**LOC100499745 (Photosystem II 10 kDa polypeptide, chloroplastic) in Glycine max**

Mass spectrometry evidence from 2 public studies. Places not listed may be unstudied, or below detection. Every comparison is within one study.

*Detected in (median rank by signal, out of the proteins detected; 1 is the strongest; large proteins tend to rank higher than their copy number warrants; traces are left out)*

- leaf (Glycine max with Tetranychus urticae) | no. 77 of 840 (1 study)
- leaf | no. 110 of 1400 (2 studies, 100 to 120)

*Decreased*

- Tetranychus urticae infestation (21 days) vs not infested — leaves of soybean plants (Glycine max) — 1.7-fold (n=3)